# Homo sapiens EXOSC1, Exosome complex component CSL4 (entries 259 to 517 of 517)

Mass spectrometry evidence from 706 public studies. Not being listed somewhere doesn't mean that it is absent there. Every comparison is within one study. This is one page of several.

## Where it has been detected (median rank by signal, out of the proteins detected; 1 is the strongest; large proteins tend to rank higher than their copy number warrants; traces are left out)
- UM-UC-3 cells  rank 2500 of 4100 (2 studies, 1600 to 3400)
- cultured cancer cells  rank 3600 of 8300 (1 study)
- HUVEC  rank 3400 of 7300 (4 studies, 2400 to 4100)
- A549-ACE2 cells  rank 2900 of 5400 (2 studies, 2800 to 3000)
- dermal fibroblasts  rank 3400 of 7500 (2 studies, 3400 to 3500)
- jejunal enteroids  rank 3300 of 6700 (1 study)
- HFFF2 cells  rank 3200 of 6700 (1 study)
- SNU-C5 cells  rank 3600 of 8000 (1 study)
- HaCaT cells  rank 3400 of 7500 (4 studies, 320 to 3900)
- AsPC-1 cells  rank 2900 of 5300 (2 studies, 2700 to 3100)
- cardiac organoids  rank 3200 of 6600 (1 study)
- A549-ACE2 cells (Homo sapiens with Severe acute respiratory syndrome-related coronavirus)  rank 3000 of 5700 (1 study)
- Huh7 cells (Homo sapiens with MERS coronavirus)  rank 3300 of 6900 (1 study)
- A1847 cells  rank 2700 of 4400 (1 study)
- ABC-1 cells  rank 2300 of 3300 (1 study)
- lung  rank 3800 of 8800 (3 studies, 2800 to 4600)
- THP-1 macrophages  rank 3000 of 5500 (6 studies, 2000 to 4300)
- NCI-H2030 cells  rank 3000 of 5600 (2 studies, 2700 to 3400)
- placenta barrier model  rank 3400 of 7000 (1 study)
- Hs 578T cells  rank 3000 of 5500 (1 study)
- metastatic pancreatic ductal adenocarcinoma tumor  rank 3400 of 7000 (1 study)
- keratinocytes  rank 2700 of 4200 (4 studies, 2300 to 3400)
- Hep3B2.1-7 cells  rank 3300 of 6600 (1 study)
- T-ALL cells  rank 3500 of 7500 (1 study)
- U1 cells (Homo sapiens with Human immunodeficiency virus 1)  rank 3300 of 6400 (1 study)
- granulosa cells  rank 3100 of 5700 (1 study)
- TIG-3 cells  rank 3400 of 6700 (1 study)
- iPSC-derived cardioids  rank 2800 of 4600 (1 study)
- SK-N-SH cells (Homo sapiens with Severe acute respiratory syndrome coronavirus 2)  rank 2800 of 4600 (1 study)
- A549-ACE2 cells (Homo sapiens with Severe acute respiratory syndrome coronavirus 2)  rank 3100 of 5400 (2 studies, 3000 to 3100)
- midbrain organoids  rank 3300 of 6300 (1 study)
- HPAC cells  rank 3300 of 6100 (1 study)
- HaCaT cells (Homo sapiens with Human alphaherpesvirus 1)  rank 3400 of 6600 (1 study)
- iPSC-derived neurons  rank 3600 of 7400 (4 studies, 1400 to 4900)
- iPSC-derived dopaminergic neurons  rank 3900 of 8800 (1 study)
- lung tumor  rank 3400 of 6600 (2 studies, 2600 to 4200)
- HFFF-TERT fibroblasts (Homo sapiens with human cytomegalovirus)  rank 3600 of 7300 (1 study)
- liver sinusoidal endothelial cells  rank 3500 of 6800 (1 study)
- SK-MEL-239 cells  rank 2900 of 4700 (1 study)
- pericytes  rank 3400 of 6500 (1 study)
- OVCAR-8 cells  rank 3300 of 6000 (3 studies, 1500 to 4400)
- OV81.2 cells  rank 3600 of 7200 (1 study)
- renal proximal tubular epithelial cells  rank 3400 of 6400 (1 study)
- T47D cells  rank 3300 of 5900 (3 studies, 2800 to 3700)
- Capan-2 cells  rank 3000 of 4900 (1 study)
- HLE-B3 cells  rank 2900 of 4600 (1 study)
- colorectal cancer organoids  rank 3400 of 6400 (1 study)
- KM12SM cells  rank 3500 of 6700 (1 study)
- K029A cells  rank 3400 of 6300 (1 study)
- renal proximal tubular epithelial cells (Homo sapiens with BK polyomavirus)  rank 3400 of 6400 (1 study)
- NB1 cells  rank 3900 of 8300 (2 studies, 3200 to 4600)
- KM12L4a cells  rank 3200 of 5600 (1 study)
- colorectal tumor  rank 4300 of 10000 (1 study)
- foreskin fibroblasts  rank 3700 of 7200 (1 study)
- Huh7 cells (Homo sapiens with SARS coronavirus)  rank 3500 of 6500 (1 study)
- stem cell-derived cerebral organoids  rank 3200 of 5600 (1 study)
- peripheral blood AML blasts  rank 3200 of 5500 (1 study)
- D283 Med cells  rank 4200 of 9600 (1 study)
- GP2d cells  rank 3400 of 6200 (1 study)
- AML blasts  rank 3300 of 5800 (2 studies, 3100 to 3500)
- lentoid bodies  rank 4100 of 8700 (1 study)
- fibroblasts (Homo sapiens with human cytomegalovirus)  rank 3500 of 6600 (1 study)
- GAMG cells  rank 3600 of 7000 (2 studies, 3500 to 3700)
- PC-3 cells  rank 3700 of 7200 (6 studies, 2500 to 4400)
- WM239A cells  rank 3700 of 7200 (1 study)
- breast  rank 3300 of 5900 (1 study)
- medulloblastoma  rank 3900 of 7700 (2 studies, 2800 to 5000)
- peripheral blood leukemia cells  rank 3300 of 5600 (3 studies, 3100 to 3500)
- bone marrow plasma cells  rank 3400 of 5900 (1 study)
- KG-1 cells  rank 3400 of 6000 (1 study)
- A549 cells (Homo sapiens with Simian adenovirus Y25 with Severe acute respiratory syndrome coronavirus 2)  rank 3600 of 6400 (1 study)
- MCF7 and T47D cells  rank 3900 of 7400 (1 study)
- HFF-1 cells  rank 3700 of 6500 (2 studies, 2000 to 5300)
- Calu-3 cells  rank 3900 of 7400 (2 studies, 3100 to 4700)
- ovarian clear cell carcinoma cells  rank 3600 of 6100 (1 study)
- skin  rank 3300 of 5300 (2 studies, 3200 to 3400)
- Calu-3 cells (Homo sapiens with Severe acute respiratory syndrome coronavirus 2)  rank 3900 of 7500 (2 studies, 3500 to 4400)
- SNU-423 cells  rank 3700 of 6600 (1 study)
- pericytes (Homo sapiens with Human immunodeficiency virus 1 with Severe acute respiratory syndrome coronavirus 2)  rank 3700 of 6500 (1 study)
- luminal progenitor cells  rank 3500 of 5800 (1 study)
- cancer cell lines  rank 3800 of 6900 (2 studies, 3300 to 4300)
- KM12C cells  rank 3800 of 6800 (1 study)
- RCC4 cells  rank 3700 of 6300 (1 study)
- OCI-AML5 cells  rank 3500 of 5900 (1 study)
- adrenal gland  rank 3700 of 6300 (1 study)
- induced hepatocytes  rank 3500 of 5900 (1 study)
- KG-1a cells  rank 3600 of 6000 (1 study)
- anterior lens capsule  rank 3400 of 5500 (1 study)
- BT-20 cells  rank 4200 of 8100 (1 study)
- skin tumor  rank 3800 of 6500 (1 study)
- LM2 cells  rank 3900 of 7100 (1 study)
- 1BR3-hTERT cells  rank 4000 of 7400 (1 study)
- LS1034 cells  rank 4200 of 7900 (1 study)
- Ewing sarcoma cells  rank 4000 of 7300 (1 study)
- mammary xenograft tumor (Homo sapiens with Mus musculus)  rank 4200 of 8100 (1 study)
- BT-474 cells  rank 3700 of 6100 (3 studies, 3000 to 4100)
- pericytes (Homo sapiens with Severe acute respiratory syndrome coronavirus 2)  rank 3800 of 6500 (1 study)
- OVCAR-3 cells  rank 4400 of 8700 (2 studies, 4200 to 4600)
- H4 cells  rank 3400 of 5100 (1 study)
- HCT-15 cells  rank 3600 of 5900 (2 studies, 3000 to 4200)
- MEL202 R625G-DEG cells  rank 4200 of 7900 (1 study)
- HFFF-TERT fibroblasts (Homo sapiens with Human betaherpesvirus 5)  rank 4000 of 7000 (2 studies, 3700 to 4200)
- PEO1 cells  rank 3800 of 6300 (1 study)
- NB4 cells  rank 3700 of 6000 (1 study)
- EOL-1 cells  rank 3700 of 5900 (1 study)
- OCI-Ly1 cells  rank 4300 of 7900 (1 study)
- pancreatic tumor  rank 4400 of 8200 (2 studies, 3900 to 4900)
- PLB-985 cells  rank 3800 of 5900 (1 study)
- articular chondrocytes  rank 4200 of 7200 (1 study)
- choroid plexus organoids  rank 3900 of 6300 (1 study)
- RC-K8 cells  rank 4400 of 7800 (1 study)
- ovarian tumor  rank 4500 of 8100 (2 studies, 4200 to 4800)
- tumor  rank 3900 of 6200 (1 study)
- pancreatic neuroendocrine neoplasm  rank 4200 of 7000 (1 study)
- ML-2 cells  rank 3800 of 5800 (1 study)
- prostate cancer organoids  rank 4200 of 7100 (1 study)
- iPSC-derived neural cells  rank 4600 of 8300 (1 study)
- intestinal organoid monolayers (Homo sapiens with microbial community)  rank 4000 of 6300 (1 study)
- LGG275 astrocytoma cells  rank 3700 of 5300 (1 study)
- SKM-1 cells  rank 3900 of 6000 (1 study)
- SIG-M5 cells  rank 3900 of 5800 (1 study)
- proximal tubular epithelial cells  rank 4100 of 6400 (1 study)
- THP-1 macrophages (Homo sapiens with Vaccinia virus)  rank 4400 of 7200 (1 study)
- iPSC-derived endothelial cells  rank 4200 of 6700 (1 study)
- organotypic epidermis  rank 4200 of 6700 (1 study)
- retinal pigment epithelium  rank 4400 of 7100 (1 study)
- TEX cells  rank 4300 of 6800 (1 study)
- enteroids  rank 4200 of 6300 (1 study)
- TT cells  rank 4800 of 8100 (1 study)
- kidney tubular epithelial cells  rank 5100 of 9200 (1 study)
- COR-L24 cells  rank 4900 of 8500 (1 study)
- colon organoids  rank 4600 of 7500 (1 study)
- cultured adipocytes  rank 4100 of 6000 (1 study)
- peripheral blood mononuclear cells  rank 4200 of 6300 (3 studies, 3600 to 4500)
- urothelial cells (Homo sapiens with BK polyomavirus)  rank 4600 of 7500 (1 study)
- Mono-Mac-6 cells  rank 4200 of 6000 (1 study)
- liver metastasis  rank 4500 of 7000 (1 study)
- ARPE-19 cells  rank 4400 of 6600 (2 studies, 3100 to 5600)
- urothelial cells  rank 4700 of 7500 (1 study)
- iPSC-derived neuronal cells  rank 4700 of 7600 (1 study)
- iPSC-derived astrocytes  rank 4500 of 6900 (2 studies, 4200 to 4800)
- liver  rank 4500 of 7000 (2 studies, 4200 to 4900)
- NCI-H929 cells  rank 5100 of 8500 (1 study)
- medulloblastoma tumor  rank 5000 of 8300 (1 study)
- JJN-3 cells  rank 5100 of 8400 (1 study)
- SKOV3-IP1 cells  rank 4400 of 6300 (1 study)
- hepatic stellate cells  rank 4500 of 6400 (1 study)
- glioblastoma cells  rank 4800 of 7200 (3 studies, 1800 to 5100)
- head and neck squamous cell carcinoma tumor  rank 5600 of 9200 (1 study)
- VCaP cells  rank 4900 of 7100 (1 study)
- GSC456 glioblastoma stem cells  rank 4900 of 7000 (1 study)
- NCI-H1568 cells  rank 4900 of 7200 (1 study)
- KBM-7 cells  rank 5200 of 7500 (1 study)

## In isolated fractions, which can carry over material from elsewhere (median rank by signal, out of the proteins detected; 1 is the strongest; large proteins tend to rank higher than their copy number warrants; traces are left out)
- HCT116 cells, nucleoli  rank 250 of 970 (1 study)
- IMR-90 cells, insoluble fraction  rank 920 of 7300 (1 study)
- HEK293 cells, chromatin  rank 730 of 4500 (1 study)
- U2OS cells, microtubule-enriched residue  rank 590 of 2800 (1 study)
- HEK293 cells, Sarkosyl-soluble fraction  rank 670 of 3300 (1 study)
- RPE1 cells, chromatin  rank 790 of 4600 (1 study)
- U2OS cells, chromatin  rank 790 of 4400 (2 studies, 720 to 860)
- MDA-MB-231 cells, nucleus  rank 960 of 4600 (1 study)
- HEK293F cells, nucleus  rank 1000 of 5100 (1 study)
- Huh7 cells, nucleus  rank 980 of 4200 (1 study)
- foreskin fibroblasts, nucleus  rank 1100 of 4500 (1 study)
- iPSC-derived cardiac fibroblast matrix, decellularized extracellular matrix  rank 1500 of 5700 (1 study)

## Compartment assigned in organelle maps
- nucleus  U2OS cells, NCI-H1568 cells, NCI-H1975 cells, NCI-H2009 cells, NCI-H727 cells, Flp-In 293 cells, SGBS adipocytes, SGBS preadipocytes, iNeurons, CFBE41o- cells
- high-density nucleosol, including ribosome  HCC827 cells, MCF7 cells, NCI-H322 cells, U251 cells

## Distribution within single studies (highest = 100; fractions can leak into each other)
- autonomic ganglia cancer cell lines 100, bone cancer cell lines 80, endometrium cancer cell lines 74, esophagus cancer cell lines 74, down to kidney cancer cell lines 47
- induced pluripotent stem cells 100, embryoid bodies 96, foreskin fibroblasts 54
- A375 cells 100, RPMI-7951 cells 83, SH-4 cells 55, G-361 cells 52, down to SK-MEL-3 cells 44
- KYSE-270 cells 100, SU.86.86 cells 75, COR-L24 cells 19, TT cells 18
- induced pluripotent stem cells 100, iPSC-derived endothelial cells 30, HUVEC 25
- HuH-1 cells 100, HLE cells 98, Hep3B cells 82, HLF cells 80, down to SNU-387 cells 41
- K562 cells 100, SK-MEL-147 cells 72, BLM cells 60, Jurkat cells 59, down to LPS141 cells 34
- PANC-1 cells 100, Panc 10.05 cells 87, SW1990 cells 74, AsPC-1 cells 58, down to MIA PaCa-2 cells 30
- HuH-1 cells 100, HLE cells 98, Hep3B cells 81, HLF cells 80, down to SNU-387 cells 40

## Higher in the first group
- human FreeStyle 293-F (HEK293) suspension cells; AAV5 triple transfection (72 h) vs mock transfection: 1.8x (n=3)
- human induced pluripotent stem cells 201B7 vs human dermal fibroblasts HDF1388 in culture; iPSC 201B7 vs parental dermal fibroblasts: 3.2x (n=3)
- human K029A melanoma cells; chronic BRAF-inhibitor resistant vs parental, both DMSO-treated: 1.7x (n=3)
- human K562 chronic myeloid leukemia cells and their imatinib-resistant derivative ImR; imatinib-resistant ImR vs parental K562, both drug-free: 1.3x (n=4)
- human MDA-MB-231BR breast cancer cells; Plasmax vs DMEM culture medium: quantified only in Plasmax (n=3)
- human induced pluripotent stem cell-derived retinal pigment epithelium monolayers; 48 h after enzymatic dissociation vs undissociated monolayer: 1.5x (n=3)
- human U251 glioblastoma cells carrying doxycycline-inducible shRNA; DYRK1A knockdown (doxycycline 72 h) vs same cells without doxycycline: 1.9x (n=3)

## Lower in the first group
- human ASC/TERT1 adipose-derived mesenchymal stem cells carrying an empty vector; osteogenic induction for 14 days vs growth medium (day 0), mock control cells: 2.3x (n=3)
- human ASC/TERT1 adipose-derived mesenchymal stem cells carrying a control shRNA vector; osteogenic induction for 14 days vs growth medium (day 0), control shRNA cells: 1.9x (n=3)
- human cerebral organoids derived from stem cells; day 25 vs day 0 of differentiation: 1.4x (n=4)
- human cerebral organoids derived from stem cells; day 43 vs day 0 of differentiation: 1.5x (n=4)
- human cerebral organoids derived from stem cells; day 70 vs day 0 of differentiation: 1.9x (n=4)
- human cerebral organoids derived from stem cells; day 120 vs day 0 of differentiation: 2.2x (n=4)
- 10-week cortical organoids differentiated from human induced pluripotent stem cells vs human induced pluripotent stem cells (UCLiOO017-A-1 line); cortical organoids (IDMA medium) vs undifferentiated iPSCs: 2.5x (n=3)
- human neocortex-derived neuroepithelial stem cell cultures; 120 days of differentiation vs undifferentiated stem cells: 2.5x (n=2)
- human HCC827 lung adenocarcinoma cells; gefitinib-resistant HCC827/GR vs parental HCC827: 1.6x (n=3)
- human HCT116 cells; indisulam (24 h) vs DMSO: 1.7x (n=6)
- human HEK293T cells; chronic heat stress 39 °C for 4 days vs 37 °C, Hsp90β knockout: 1.5x (n=3)
- human embryonic stem cell-derived skeletal muscle myotubes (GENEA016 line) differentiated in culture; testosterone, follistatin and myokine cocktail combined vs untreated: 1.5x (n=3)
- human embryonic stem cell-derived skeletal muscle myotubes (GENEA016 line) differentiated in culture; follistatin vs untreated: 1.9x (n=3)
- human HT-1080 fibrosarcoma cells; miR-940 overexpression vs control pre-miR transfection: 2.1x (n=4)
- human imBMEP-A immortalized bone marrow erythroid progenitor cells; day 7 vs day 0 of differentiation: 1.9x (n=8)
- human hiPSC-derived Ngn2-induced neurons vs human hiPSCs; Ngn2-induced neurons (18 days) vs hiPSCs: 3.3x (n=2)
- human iPSC-derived cells carrying doxycycline-inducible NGN2, cultured feeder-free; day 7 of neuronal induction vs undifferentiated iPSCs: 2x (n=3)
- human iPSC-derived cells carrying doxycycline-inducible NGN2, cultured feeder-free; day 14 of neuronal induction vs undifferentiated iPSCs: 2.1x (n=3)
- human iPSC-derived cardiomyocytes; day 60 vs day 5 of maturation, cTnC D65A mutant: 5.2x (n=3)
- human iPSC-derived endothelial cells vs human induced pluripotent stem cells; iPSC-derived endothelial cells (day 21) vs undifferentiated iPSCs: 3.2x (n=3)
- human induced pluripotent stem cells differentiated into keratinocytes in culture; day 17 of differentiation vs day 0: 2x (n=5)
- human KOLF2.1J iPSCs differentiated into neurons in culture; day 28 of neuronal differentiation vs undifferentiated iPSCs: 1.7x (n=5)
- human Ff-I01 iPSCs differentiated into hepatocyte-like cells in 2D culture; day 13 of differentiation vs day 0 iPSCs: 1.6x (n=3)
- human Ff-I01 iPSCs differentiated into hepatocyte-like cells in 2D culture; day 17 of differentiation vs day 0 iPSCs: 2x (n=2)
- human Ff-I01 iPSCs differentiated into hepatocyte-like cells in 2D culture; day 21 of differentiation vs day 0 iPSCs: 2.3x (n=3)
- human jejunal enteroids derived from adult stem cells; apical-out suspension culture vs Matrigel culture, both in differentiation medium for 6 days: 3.3x (n=4)
- immortalized human KM155C25 skeletal muscle satellite cells; differentiation day 2 (48 h) vs proliferating myoblasts (day -1): 1.3x (n=3)
- immortalized human KM155C25 skeletal muscle satellite cells; differentiation day 3 (72 h) vs proliferating myoblasts (day -1): 1.5x (n=3)
- immortalized human KM155C25 skeletal muscle satellite cells; differentiation day 4 (96 h) vs proliferating myoblasts (day -1): 1.6x (n=3)
- human LNCaP cells grown in charcoal-stripped serum medium; 10 nM R1881 vs ethanol vehicle: 1.6x (n=3)
- human LUHMES cells differentiated towards neurons in culture; day 15 of differentiation vs day 0, wild type: 2.2x (n=3)
- human MDA-MB-231 breast cancer cells; palbociclib (7 days) vs DMSO, in serum-containing medium: 2.4x (n=2)
- human MDA-MB-231 breast cancer cells; palbociclib (7 days) vs DMSO, serum-free medium for the last 24 h: 2.1x (n=3)
- primary human myotubes differentiated in culture from skeletal muscle myoblasts in serum-free medium; day 10 vs day 1 of differentiation, with IGF1: 1.7x (n=4)
- human PC3 prostate cancer cells vs human RWPE-1 benign prostate epithelial cells; PC3 prostate cancer cells vs benign RWPE-1 cells, both in MEM: 2.8x (n=3)
- human ReNcell neural stem cells differentiated into neurons; day 3 vs day 0 of neuronal induction, 2D culture: 1.5x (n=2)
- human ReNcell neural stem cells differentiated into neurons; day 8 vs day 0 of neuronal induction, 2D culture: 2.6x (n=2)
- human ReNcell neural stem cells differentiated into neurons; day 18 vs day 0 of neuronal induction, 2D culture: 2.2x (n=2)
- human ReNcell neural stem cells differentiated into neurons; day 3 vs day 0 of neuronal induction, 3D culture: 1.6x (n=2); this study has 2 more such comparisons
- human SH-SY5Y neuroblastoma cells; retinoic acid (7 days) vs vehicle: quantified only in vehicle 7 d (n=3)
- human SH-SY5Y neuroblastoma cells; retinoic acid then retinoic acid plus TPA in 10% FBS for 6 days vs undifferentiated: 1.6x (n=3)
- human SH-SY5Y neuroblastoma cells; differentiation for 10 days vs undifferentiated, wild type: 1.5x (n=3)
- PMA-differentiated human THP-1 macrophages vs human THP-1 cells; PMA-differentiated M0 macrophages vs undifferentiated THP-1 monocytes: 1.8x (n=3)
- human WI-38 fibroblast cells; aging vs control: 2.4x

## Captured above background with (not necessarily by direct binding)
- anti-FLAG pull-downs from human AC16 cardiomyocytes; FLAG-PLIN5(Δ461-463) pull-down vs FLAG-β-Gal pull-down: quantified only in PLIN5 Δ461-463 IP (n=3)
- tagged-bait pull-downs from human Flp-In T-REx 293 cells; ADAR1 p110 wild-type bait vs GFP control bait, no interferon: 26x (n=3)
- tagged-bait pull-downs from human Flp-In T-REx 293 cells; ADAR1 p150 wild-type bait vs GFP control bait, no interferon: 9.4x (n=2)
- tagged-bait pull-downs from human Flp-In T-REx 293 cells; ADAR1 p110 wild-type bait vs GFP control bait, interferon treated: 37x (n=3)
- tagged-bait pull-downs from human Flp-In T-REx 293 cells; ADAR1 p150 wild-type bait vs GFP control bait, interferon treated: 10x (n=3)
- anti-IGF2BP3 or control IgG immunoprecipitates from human HCT116 cells; anti-IGF2BP3 pull-down vs control IgG, DMSO vehicle: quantified only in IGF2BP3 DMSO (n=3)
- anti-IGF2BP3 or control IgG immunoprecipitates from human HCT116 cells; anti-IGF2BP3 pull-down vs control IgG, tunicamycin: quantified only in IGF2BP3 tunicamycin (n=3)
- anti-IGF2BP3 or control IgG immunoprecipitates from human HCT116 cells; anti-IGF2BP3 pull-down with RNase wash vs control IgG, DMSO vehicle: quantified only in IGF2BP3 DMSO RNase (n=3)
- StrepTactin pull-downs from human HEK293 Flp-In T-REx cells; G73,74A FUBI-eS30-StHA pull-down vs HASt-GFP pull-down: quantified only in G73,74A mutant (n=3)
- streptavidin pull-downs of biotinylated proteins from human HEK293 Flp-In T-REx cells expressing FLAG-TurboID constructs; full-length RNPS1-TurboID vs NLS-TurboID control: quantified only in RNPS1 full-length (n=4)
- streptavidin pull-downs from human HEK293 cells; EHMT2-BirA*Flag pull-down vs BirA*Flag alone: 5.7x (n=3)
- streptavidin-bead pull-downs from human HEK293T cell lysate; nucleosome pull-down vs empty beads: 12x (n=3)
- anti-FLAG pull-downs from human HEK293T cells transfected with N-terminal Strep-Flag-tagged constructs; CEP70 CC1-2 fragment pull-down vs RAF1 control pull-down: 4.8x (n=6)
- anti-FLAG pull-downs from human HEK293T cells; FLAG-SpCas9 wild type pull-down vs FLAG empty vector: quantified only in Cas9 WT (n=3)
- anti-dsRNA antibody pull-downs from RNase T1-treated human HEK293T cell lysate; K1 anti-dsRNA antibody pull-down vs control, after RNase T1 treatment: 4.6x (n=4)
- RNA-binding protein pull-downs from human Jurkat T cells co-incubated with EVs from RBE cells; EV RNA-tagged pull-down vs control, 3 h co-incubation: quantified only in EV RNA 3 h (n=3)
- RNA-binding protein pull-downs from human Jurkat T cells co-incubated with EVs from RBE cells; EV RNA-tagged pull-down vs control, 5 h co-incubation: quantified only in EV RNA 5 h (n=3)
- immunoprecipitates from human MV4-11 acute myeloid leukemia cells; anti-USP15 IP vs IgG IP, both after mitomycin C: 2x (n=3)
- nucleic acid affinity pull-downs from lysates of human THP-1 cells; poly(I:C) vs poly(C): 3.7x (n=4)
- streptavidin pull-downs from human U2OS Flp-In T-REx cells expressing TurboID fusions, induced with tetracycline for 24 h; TurboID-TAp53β pull-down vs TurboID alone: 3x (n=3)
- anti-ARID1A co-immunoprecipitations from human UROtsa urothelial cells; ARID1A antibody pull-down vs IgG control: 3.6x (n=3)

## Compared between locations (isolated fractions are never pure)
- Homo sapiens; blood outgrowth endothelial cells vs umbilical vein endothelial cells, both untreated: 1.6x lower (n=3)
- Homo sapiens CD4+ T cells; nucleus vs cytosol, resting cells: 1.7x higher (n=3)
- Homo sapiens; cultured fibroblasts vs cultured keratinocytes: 3.4x lower (n=5)
- Homo sapiens; fibroblasts vs iPSCs: 1.8x lower (n=3)
- Homo sapiens; foreskin fibroblasts vs H9 embryonic stem cells: 1.4x lower (n=3)
- Homo sapiens foreskin fibroblasts; nuclear vs cytoplasmic fraction, mock-infected: 8.4x higher (n=3)
- Homo sapiens HEK293F cells; nuclear fraction vs cytoplasmic fraction: 5.2x higher (n=4)
- human HEK293T cells expressing cleavable epitope-tagged SEC61b; microsomes vs cell lysate: 1.3x higher (n=3)
- Homo sapiens; HLE cells vs PH5CH hepatocytes: 1.7x higher (n=3)
- Homo sapiens; HUVECs vs iPSCs: 3.6x lower (n=3)
- sorted cells of the IDH1-mutant astrocytoma-derived line LGG275 after growth factor withdrawal; CD44-negative GLAST-negative oligodendrocyte-like cells vs CD44-positive GLAST-positive astrocyte-like cells: 1.8x higher (n=3)